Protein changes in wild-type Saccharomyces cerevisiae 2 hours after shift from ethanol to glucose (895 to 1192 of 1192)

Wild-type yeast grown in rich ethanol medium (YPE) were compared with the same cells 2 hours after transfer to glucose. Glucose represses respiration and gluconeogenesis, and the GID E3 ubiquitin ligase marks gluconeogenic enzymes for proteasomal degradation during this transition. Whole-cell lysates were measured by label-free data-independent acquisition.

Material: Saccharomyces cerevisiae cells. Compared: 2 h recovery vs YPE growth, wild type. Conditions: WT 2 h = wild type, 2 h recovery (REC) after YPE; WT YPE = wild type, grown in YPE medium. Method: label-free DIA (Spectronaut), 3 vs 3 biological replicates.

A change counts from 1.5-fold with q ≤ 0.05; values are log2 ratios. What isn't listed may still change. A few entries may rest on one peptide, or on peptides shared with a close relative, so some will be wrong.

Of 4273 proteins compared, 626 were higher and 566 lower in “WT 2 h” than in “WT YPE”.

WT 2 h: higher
RPL9A, Large ribosomal subunit protein uL6A	+0.7, 3/3 agree
YSP2, Membrane-anchored lipid-binding protein YSP2	+0.7, 3/3 agree
RPL8B, Large ribosomal subunit protein eL8B	+0.7, 3/3 agree
RPL36A, Large ribosomal subunit protein eL36A	+0.7, 3/3 agree
NOP10, H/ACA ribonucleoprotein complex subunit NOP10	+0.7, 3/3 agree
ELP3, Elongator complex protein 3	+0.7, 3/3 agree
RPL31B, Large ribosomal subunit protein eL31B	+0.7, 3/3 agree
PSY2, Serine/threonine-protein phosphatase 4 regulatory subunit 3	+0.7, 3/3 agree
SAS10, Something about silencing protein 10	+0.7, 3/3 agree
NOP8, 60S ribosome subunit biogenesis protein NOP8	+0.7, 3/3 agree
NMD5, Nonsense-mediated mRNA decay protein 5	+0.7, 3/3 agree
SER3, D-3-phosphoglycerate dehydrogenase 1	+0.7, 3/3 agree
GCD10, tRNA (adenine(58)-N(1))-methyltransferase non-catalytic subunit TRM6	+0.7, 3/3 agree
RPL16A, Large ribosomal subunit protein uL13A	+0.7, 3/3 agree
IMD4, Inosine-5'-monophosphate dehydrogenase 4	+0.7, 3/3 agree
SMM1, tRNA-dihydrouridine(20) synthase [NAD(P)+]	+0.7, 3/3 agree
RRP6, Exosome complex exonuclease RRP6	+0.7, 3/3 agree
RPS12, Small ribosomal subunit protein eS12	+0.7, 3/3 agree
RPS18A/RPS18B, Small ribosomal subunit protein uS13A	+0.7, 3/3 agree
FOB1, DNA replication fork-blocking protein FOB1	+0.7, 3/3 agree
MET5, Sulfite reductase [NADPH] subunit beta	+0.7, 3/3 agree
DUG3, Probable glutamine amidotransferase DUG3	+0.7, 3/3 agree
RPS30A/RPS30B, Small ribosomal subunit protein eS30A	+0.7, 3/3 agree
NPA3, GPN-loop GTPase 1	+0.7, 3/3 agree
NHP2, H/ACA ribonucleoprotein complex subunit NHP2	+0.7, 3/3 agree
RPL15A, Large ribosomal subunit protein eL15A	+0.7, 3/3 agree
RET1, DNA-directed RNA polymerase III subunit RPC2	+0.7, 3/3 agree
NHA1, Na(+)/H(+) antiporter	+0.7, 3/3 agree
RPL28, Large ribosomal subunit protein uL15	+0.7, 3/3 agree
RPL42A/RPL42B, Large ribosomal subunit protein eL42A	+0.7, 3/3 agree
PWP1, Periodic tryptophan protein 1	+0.7, 3/3 agree
RPC19, DNA-directed RNA polymerases I and III subunit RPAC2	+0.7, 3/3 agree
RPL38, Large ribosomal subunit protein eL38	+0.7, 3/3 agree
POL3, DNA polymerase delta catalytic subunit	+0.7, 3/3 agree
RPS7A, Small ribosomal subunit protein eS7A	+0.7, 3/3 agree
RPS28B/RPS28A, Small ribosomal subunit protein eS28B	+0.7, 3/3 agree
MYO1, Myosin-1	+0.7, 3/3 agree
RRS1, Regulator of ribosome biosynthesis	+0.7, 3/3 agree
RPL25, Large ribosomal subunit protein uL23	+0.7, 3/3 agree
IKI3, Elongator complex protein 1	+0.7, 3/3 agree
RPS25B/RPS25A, Small ribosomal subunit protein eS25B	+0.7, 3/3 agree
RBA50, RNA polymerase II-associated protein RBA50	+0.7, 3/3 agree
SIM1, Probable secreted beta-glucosidase SIM1	+0.7, 3/3 agree
RPC11, DNA-directed RNA polymerase III subunit RPC10	+0.7, 3/3 agree
RPL3, Large ribosomal subunit protein uL3	+0.7, 3/3 agree
ASP1, L-asparaginase 1	+0.7, 3/3 agree
DBP10, ATP-dependent RNA helicase DBP10	+0.7, 3/3 agree
ARO7, Chorismate mutase	+0.7, 3/3 agree
LSG1, Large subunit GTPase 1	+0.7, 3/3 agree
SCC2, Sister chromatid cohesion protein 2	+0.7, 3/3 agree
TAH1, TPR repeat-containing protein associated with Hsp90	+0.7, 3/3 agree
RPL33B, Large ribosomal subunit protein eL33B	+0.7, 3/3 agree
MED2, Mediator of RNA polymerase II transcription subunit 2	+0.7, 3/3 agree
ASN1, Asparagine synthetase [glutamine-hydrolyzing] 1	+0.7, 3/3 agree
RPS3, Small ribosomal subunit protein uS3	+0.7, 3/3 agree
RPL16B, Large ribosomal subunit protein uL13B	+0.7, 3/3 agree
RPA43, DNA-directed RNA polymerase I subunit RPA43	+0.7, 3/3 agree
CSL4, Exosome complex component CSL4	+0.7, 3/3 agree
EMP70, Transmembrane 9 superfamily member 1	+0.7, 3/3 agree
RCM1, 25S rRNA (cytosine(2278)-C(5))-methyltransferase	+0.7, 3/3 agree
RPS24A/RPS24B, Small ribosomal subunit protein eS24A	+0.7, 3/3 agree
RPL1A/RPL1B, Large ribosomal subunit protein uL1A	+0.7, 3/3 agree
RPS14B, Small ribosomal subunit protein uS11B	+0.7, 3/3 agree
YER156C, MYG1 protein YER156C	+0.7, 3/3 agree
CAX4, Dolichyldiphosphatase	+0.7, 3/3 agree
BUD16, Putative pyridoxal kinase BUD16	+0.7, 3/3 agree
YCR016W, Uncharacterized protein YCR016W	+0.7, 3/3 agree
DSF2, Protein DSF2	+0.7, 3/3 agree
ASK10, Activator of SKN7 protein 10	+0.7, 3/3 agree
RPB11, DNA-directed RNA polymerase II subunit RPB11	+0.7, 3/3 agree
ERO1, Endoplasmic oxidoreductin-1	+0.7, 3/3 agree
KRE29, DNA repair protein KRE29	+0.7, 3/3 agree
TIF6, Eukaryotic translation initiation factor 6	+0.7, 3/3 agree
SCP1, Transgelin	+0.7, 3/3 agree
EFM4, Protein-lysine N-methyltransferase EFM4	+0.7, 3/3 agree
RPL32, Large ribosomal subunit protein eL32	+0.7, 3/3 agree
RPL18A/RPL18B, Large ribosomal subunit protein eL18A	+0.7, 3/3 agree
RSA3, Ribosome assembly protein 3	+0.7, 3/3 agree
ESF2, Pre-rRNA-processing protein ESF2	+0.7, 3/3 agree
RRB1, Ribosome assembly protein RRB1	+0.7, 3/3 agree
MOT3, Transcriptional activator/repressor MOT3	+0.7, 3/3 agree
LHP1, La protein homolog	+0.7, 3/3 agree
URK1, Uridine kinase	+0.7, 3/3 agree
RPS23A/RPS23B, Small ribosomal subunit protein uS12A	+0.7, 3/3 agree
RPS27A/RPS27B, Small ribosomal subunit protein eS27A	+0.7, 3/3 agree
RPL19A/RPL19B, Large ribosomal subunit protein eL19A	+0.7, 3/3 agree
KTI12, Protein KTI12	+0.7, 3/3 agree
RLI1, Translation initiation factor RLI1	+0.7, 3/3 agree
RPC17, DNA-directed RNA polymerase III subunit RPC9	+0.7, 3/3 agree
TYW3, tRNA wybutosine-synthesizing protein 3	+0.7, 3/3 agree
RPS20, Small ribosomal subunit protein uS10	+0.7, 3/3 agree
HPT1, Hypoxanthine-guanine phosphoribosyltransferase	+0.7, 3/3 agree
NSA1, Ribosome biogenesis protein NSA1	+0.7, 3/3 agree
EMG1, Ribosomal RNA small subunit methyltransferase NEP1	+0.7, 3/3 agree
LEU9, 2-isopropylmalate synthase 2, mitochondrial	+0.6, 3/3 agree
RPP0, Large ribosomal subunit protein uL10	+0.6, 3/3 agree
PGA3, Plasma membrane-associated coenzyme Q6 reductase PGA3	+0.6, 3/3 agree
RPL17A, Large ribosomal subunit protein uL22A	+0.6, 3/3 agree
RPA34, DNA-directed RNA polymerase I subunit RPA34	+0.6, 3/3 agree
PUS7, Multisubstrate pseudouridine synthase 7	+0.6, 3/3 agree
RPL24B, Large ribosomal subunit protein eL24B	+0.6, 3/3 agree
RPS1B, Small ribosomal subunit protein eS1B	+0.6, 3/3 agree
NSE3, Non-structural maintenance of chromosome element 3	+0.6, 3/3 agree
MCM3, DNA replication licensing factor MCM3	+0.6, 3/3 agree
RPL20A/RPL20B, Large ribosomal subunit protein eL20A	+0.6, 3/3 agree
MKC7, Aspartic proteinase MKC7	+0.6, 3/3 agree
ECM32, Putative ATP-dependent RNA helicase ECM32	+0.6, 3/3 agree
YHR020W, Putative proline--tRNA ligase YHR020W	+0.6, 3/3 agree
RPS2, Small ribosomal subunit protein uS5	+0.6, 3/3 agree
PSE1, Importin subunit beta-3	+0.6, 3/3 agree
RPS9A, Small ribosomal subunit protein uS4A	+0.6, 3/3 agree
TRM11, tRNA (guanine(10)-N(2))-methyltransferase	+0.6, 3/3 agree
POL12, DNA polymerase alpha subunit B	+0.6, 3/3 agree
RPL36B, Large ribosomal subunit protein eL36B	+0.6, 3/3 agree
ECT1, Ethanolamine-phosphate cytidylyltransferase	+0.6, 3/3 agree
BUD4, Bud site selection protein 4	+0.6, 3/3 agree
RPS15, Small ribosomal subunit protein uS19	+0.6, 3/3 agree
RPL5, Large ribosomal subunit protein uL18	+0.6, 3/3 agree
FAU1, 5-formyltetrahydrofolate cyclo-ligase	+0.6, 3/3 agree
RPS17A/RPS17B, Small ribosomal subunit protein eS17A	+0.6, 3/3 agree
JJJ1, J protein JJJ1	+0.6, 3/3 agree
RER2, Dehydrodolichyl diphosphate synthase complex subunit RER2	+0.6, 3/3 agree
RPL11A/RPL11B, Large ribosomal subunit protein uL5A	+0.6, 3/3 agree
RPS13, Small ribosomal subunit protein uS15	+0.6, 3/3 agree
TRM44, tRNA (uracil-O(2)-)-methyltransferase	+0.6, 3/3 agree
RPC25, DNA-directed RNA polymerase III subunit RPC8	+0.6, 3/3 agree
HGH1, Protein HGH1	+0.6, 3/3 agree
APC1, Anaphase-promoting complex subunit 1	+0.6, 3/3 agree
NUP192, Nucleoporin NUP192	+0.6, 3/3 agree
TIF35, Eukaryotic translation initiation factor 3 subunit G	+0.6, 3/3 agree
LTO1, Protein LTO1	+0.6, 3/3 agree
RPL6A, Large ribosomal subunit protein eL6A	+0.6, 3/3 agree
ODC2, Mitochondrial 2-oxodicarboxylate carrier 2	+0.6, 3/3 agree
BUB3, Spindle assembly checkpoint protein BUB3	+0.6, 3/3 agree
ERG4, Delta(24(24(1)))-sterol reductase ERG4	+0.6, 3/3 agree
ERG3, Delta(7)-sterol 5(6)-desaturase ERG3	+0.6, 3/3 agree
CIN2, Tubulin-specific chaperone C	+0.6, 3/3 agree
PEA2, Protein PEA2	+0.6, 3/3 agree
RPS21A, Small ribosomal subunit protein eS21A	+0.6, 3/3 agree
GAR1, H/ACA ribonucleoprotein complex subunit GAR1	+0.6, 3/3 agree
ECM3, Protein ECM3	+0.6, 3/3 agree
YVH1, Tyrosine-protein phosphatase YVH1	+0.6, 3/3 agree
TRM2, tRNA (uracil(54)-C(5))-methyltransferase	+0.6, 3/3 agree
ACL4, Assembly chaperone of RPL4	+0.6, 3/3 agree
APT1, Adenine phosphoribosyltransferase 1	+0.6, 3/3 agree
TAH11, Cell division cycle protein CDT1	+0.6, 3/3 agree
YLR287C, Uncharacterized protein YLR287C	+0.6, 3/3 agree
BCP1, Protein BCP1	+0.6, 3/3 agree
RPL27A/RPL27B, Large ribosomal subunit protein eL27A	+0.6, 3/3 agree
MCM10, Minichromosome maintenance protein 10	+0.6, 3/3 agree
RPL34B/RPL34A, Large ribosomal subunit protein eL34B	+0.6, 3/3 agree
RRP9, Ribosomal RNA-processing protein 9	+0.6, 3/3 agree
PPT1, Serine/threonine-protein phosphatase T	+0.6, 3/3 agree
UTP5, U3 small nucleolar RNA-associated protein 5	+0.6, 3/3 agree
NRK1, Nicotinamide riboside kinase	+0.6, 3/3 agree
CDC34, Ubiquitin-conjugating enzyme E2-34 kDa	+0.6, 3/3 agree
RQC1, Ribosome quality control complex subunit 1	+0.6, 3/3 agree
GPN3, GPN-loop GTPase 3	+0.6, 3/3 agree
POL1, DNA polymerase alpha catalytic subunit A	+0.6, 3/3 agree
SUI3, Eukaryotic translation initiation factor 2 subunit beta	+0.6, 3/3 agree
YRF1-1/YRF1-5/YRF1-8/…, Y' element ATP-dependent helicase protein 1 copy 1	+0.6, 3/3 agree
TRM5, tRNA (guanine(37)-N(1))-methyltransferase	+0.6, 3/3 agree
CTF18, Chromosome transmission fidelity protein 18	+0.6, 3/3 agree
ETT1, Enhancer of translation termination 1	+0.6, 3/3 agree
NMA1, Nicotinamide/nicotinic acid mononucleotide adenylyltransferase 1	+0.6, 3/3 agree
BAP3, Valine amino-acid permease	+0.6, 3/3 agree
ADH6, NADP-dependent alcohol dehydrogenase 6	+0.6, 3/3 agree
DUS3, tRNA-dihydrouridine(47) synthase [NAD(P)(+)]	+0.6, 3/3 agree
RPL26A, Large ribosomal subunit protein uL24A	+0.6, 3/3 agree
CSS1, Secreted protein CSS1	+0.6, 3/3 agree
CAF4, CCR4-associated factor 4	+0.6, 3/3 agree
RIO2, Serine/threonine-protein kinase RIO2	+0.6, 3/3 agree
AAT1, Aspartate aminotransferase, mitochondrial	+0.6, 3/3 agree
RPL14B, Large ribosomal subunit protein eL14B	+0.6, 3/3 agree
RSR1, Ras-related protein RSR1	+0.6, 3/3 agree
NCL1, Multisite-specific tRNA:(cytosine-C(5))-methyltransferase	+0.6, 3/3 agree
RPS4A/RPS4B, Small ribosomal subunit protein eS4A	+0.6, 3/3 agree
RRP7, Ribosomal RNA-processing protein 7	+0.6, 3/3 agree

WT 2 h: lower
YET3, Endoplasmic reticulum transmembrane protein 3	-0.7, 3/3 agree
PET117, Protein PET117, mitochondrial	-0.7, 3/3 agree
IDP3, Isocitrate dehydrogenase [NADP]	-0.7, 3/3 agree
UBP16, Ubiquitin carboxyl-terminal hydrolase 16	-0.7, 3/3 agree
VAR1, Small ribosomal subunit protein uS3m	-0.7, 3/3 agree
MYO3, Myosin-3	-0.7, 3/3 agree
MRPL51, Large ribosomal subunit protein mL43	-0.7, 3/3 agree
VFA1, VPS4-associated protein 1	-0.7, 3/3 agree
ATP4, ATP synthase subunit 4, mitochondrial	-0.7, 3/3 agree
RSM24, Small ribosomal subunit protein mS35	-0.7, 3/3 agree
DIA4, Serine--tRNA ligase, mitochondrial	-0.7, 3/3 agree
MRPL25, Large ribosomal subunit protein mL59	-0.7, 3/3 agree
FYV10, GID complex subunit 9	-0.7, 3/3 agree
ATG44, Mitofissin	-0.7, 3/3 agree
YTP1, Protein YTP1	-0.7, 3/3 agree
PMT7, Probable dolichyl-phosphate-mannose--protein mannosyltransferase 7	-0.7, 3/3 agree
MRPL44, Large ribosomal subunit protein mL53	-0.7, 3/3 agree
SOL1, 6-phosphogluconolactonase-like protein 1	-0.7, 3/3 agree
MIC10, MICOS complex subunit MIC10	-0.7, 3/3 agree
MRPS5, Small ribosomal subunit protein uS5m	-0.7, 3/3 agree
YPI1, Type 1 phosphatases regulator YPI1	-0.7, 3/3 agree
YLR352W, F-box protein YLR352W	-0.7, 3/3 agree
PEP12, Syntaxin PEP12	-0.7, 3/3 agree
ORM2, Protein ORM2	-0.7, 3/3 agree
ABP1, Actin-binding protein	-0.7, 3/3 agree
GYP5, GTPase-activating protein GYP5	-0.7, 3/3 agree
FMP40, Protein adenylyltransferase SelO, mitochondrial	-0.7, 3/3 agree
FAA2, Long-chain-fatty-acid--CoA ligase 2	-0.7, 3/3 agree
SNZ1, Pyridoxal 5'-phosphate synthase subunit SNZ1	-0.7, 3/3 agree
AIM14, Probable metalloreductase AIM14	-0.7, 3/3 agree
PYC2, Pyruvate carboxylase 2	-0.7, 3/3 agree
PET191, Mitochondrial protein PET191	-0.7, 3/3 agree
AIM36, Altered inheritance of mitochondria protein 36, mitochondrial	-0.7, 3/3 agree
DDI1, DNA damage-inducible protein 1	-0.6, 3/3 agree
MRPS17, Small ribosomal subunit protein uS17m	-0.6, 3/3 agree
PET112, Glutamyl-tRNA(Gln) amidotransferase subunit B, mitochondrial	-0.6, 3/3 agree
UBP15, Ubiquitin carboxyl-terminal hydrolase 15	-0.6, 3/3 agree
ISM1, Isoleucine--tRNA ligase, mitochondrial	-0.6, 3/3 agree
YPL247C, WD repeat-containing protein YPL247C	-0.6, 3/3 agree
ARN1, Siderophore iron transporter ARN1	-0.6, 3/3 agree
BBC1, Myosin tail region-interacting protein MTI1	-0.6, 3/3 agree
PCL8, PHO85 cyclin-8	-0.6, 3/3 agree
MMS2, Ubiquitin-conjugating enzyme variant MMS2	-0.6, 3/3 agree
DAK1, Dihydroxyacetone kinase 1	-0.6, 3/3 agree
PET494, COX3 mRNA-specific translational activator PET494	-0.6, 3/3 agree
MSS18, Protein MSS18	-0.6, 3/3 agree
WTM1, Transcriptional modulator WTM1	-0.6, 3/3 agree
DOG2, 2-deoxyglucose-6-phosphate phosphatase 2	-0.6, 3/3 agree
SNZ3/SNZ2, Probable pyridoxal 5'-phosphate synthase subunit SNZ3	-0.6, 3/3 agree
YMR114C, Abasic site processing protein YMR114C	-0.6, 3/3 agree
ERG28, Ergosterol biosynthetic protein 28	-0.6, 3/3 agree
SSC1, Import motor subunit, mitochondrial	-0.6, 3/3 agree
RMD5, E3 ubiquitin-protein ligase RMD5	-0.6, 3/3 agree
ATP12, Protein ATP12, mitochondrial	-0.6, 3/3 agree
GID7, GID complex subunit 7	-0.6, 3/3 agree
SLM5, Asparagine--tRNA ligase, mitochondrial	-0.6, 3/3 agree
MRPL1, Large ribosomal subunit protein uL1m	-0.6, 3/3 agree
YJL218W, Putative acetyltransferase YJL218W	-0.6, 3/3 agree
MRPL24, Large ribosomal subunit protein bL28m	-0.6, 3/3 agree
GLC8, Protein GLC8	-0.6, 3/3 agree
TPK2, cAMP-dependent protein kinase type 2	-0.6, 3/3 agree
YAP1801, Clathrin coat assembly protein AP180A	-0.6, 3/3 agree
MRP21, Small ribosomal subunit protein bS21m	-0.6, 3/3 agree
MHP1, MAP-homologous protein 1	-0.6, 3/3 agree
VPS34, Phosphatidylinositol 3-kinase VPS34	-0.6, 3/3 agree
PTC6, [Pyruvate dehydrogenase [acetyl-transferring]]-phosphatase 2, mitochondrial	-0.6, 3/3 agree
PHB1, Prohibitin-1	-0.6, 3/3 agree
ECM10, Heat shock protein SSC3, mitochondrial	-0.6, 3/3 agree
PET123, Small ribosomal subunit protein mS26	-0.6, 3/3 agree
MBA1, Inner membrane mitoribosome receptor MBA1, mitochondrial	-0.6, 3/3 agree
HSP60, Heat shock protein 60, mitochondrial	-0.6, 3/3 agree
MIC26, MICOS subunit MIC26	-0.6, 3/3 agree
ERV1, Mitochondrial FAD-linked sulfhydryl oxidase ERV1	-0.6, 3/3 agree
SYP1, Suppressor of yeast profilin deletion	-0.6, 3/3 agree
GEP7, Genetic interactor of prohibitin 7, mitochondrial	-0.6, 3/3 agree
RGC1, Regulator of the glycerol channel 1	-0.6, 3/3 agree
PSK1, Serine/threonine-protein kinase PSK1	-0.6, 3/3 agree
MRPL40, Large ribosomal subunit protein uL24m	-0.6, 3/3 agree
YGR237C, Uncharacterized protein YGR237C	-0.6, 3/3 agree
PEX22, Peroxisome assembly protein 22	-0.6, 3/3 agree
OXR1, Oxidation resistance protein 1	-0.6, 3/3 agree
CBP6, Cytochrome B pre-mRNA-processing protein 6	-0.6, 3/3 agree
YDR444W, Putative lipase YDR444W	-0.6, 3/3 agree
SOL4, 6-phosphogluconolactonase 4	-0.6, 3/3 agree
MDJ1, DnaJ homolog 1, mitochondrial	-0.6, 3/3 agree
NYV1, Vacuolar v-SNARE NYV1	-0.6, 3/3 agree
KEL2, Kelch repeat-containing protein 2	-0.6, 3/3 agree
HOS4, Protein HOS4	-0.6, 3/3 agree
ATP16, ATP synthase subunit delta, mitochondrial	-0.6, 3/3 agree
AIM2, Protein AIM2	-0.6, 3/3 agree
MRP49, Large ribosomal subunit protein mL61	-0.6, 3/3 agree
ATG23, Autophagy-related protein 23	-0.6, 3/3 agree
SDS22, Protein phosphatase 1 regulatory subunit SDS22	-0.6, 3/3 agree
OSH6, Oxysterol-binding protein homolog 6	-0.6, 3/3 agree
COX16, Cytochrome c oxidase assembly protein COX16, mitochondrial	-0.6, 3/3 agree
REE1, Regulation of enolase protein 1	-0.6, 3/3 agree
APE2, Aminopeptidase 2, mitochondrial	-0.6, 3/3 agree
TWF1, Twinfilin-1	-0.6, 3/3 agree
RRD2, Serine/threonine-protein phosphatase 2A activator 2	-0.6, 3/3 agree
ATG21, Autophagy-related protein 21	-0.6, 3/3 agree
SIS1, Protein SIS1	-0.6, 3/3 agree
MTF2, Mitochondrial translation factor 2	-0.6, 3/3 agree
PMT6, Dolichyl-phosphate-mannose--protein mannosyltransferase 6	-0.6, 3/3 agree
EHD3, Small ribosomal subunit protein mS47	-0.6, 3/3 agree
MRPL31, Large ribosomal subunit protein mL60	-0.6, 3/3 agree
MZM1, Mitochondrial zinc maintenance protein 1, mitochondrial	-0.6, 3/3 agree
PHB2, Prohibitin-2	-0.6, 3/3 agree
OPI10, Protein OPI10	-0.6, 3/3 agree
PAH1, Phosphatidic acid phosphohydrolase 1	-0.6, 3/3 agree
OMS1, Methyltransferase OMS1, mitochondrial	-0.6, 3/3 agree
MEF1, Elongation factor G, mitochondrial	-0.6, 3/3 agree
ABF2, ARS-binding factor 2, mitochondrial	-0.6, 3/3 agree
COX15, Heme A synthase COX15	-0.6, 3/3 agree
INA17, Inner membrane assembly complex subunit 17	-0.6, 3/3 agree
DUG1, Cys-Gly metallodipeptidase DUG1	-0.6, 3/3 agree
MHR1, Large ribosomal subunit protein mL67	-0.6, 3/3 agree
FBP26, Fructose-2,6-bisphosphatase	-0.6, 3/3 agree
NAM9, Small ribosomal subunit protein uS4m	-0.6, 3/3 agree
HEM12, Uroporphyrinogen decarboxylase	-0.6, 3/3 agree
TCM62, Mitochondrial chaperone TCM62	-0.6, 3/3 agree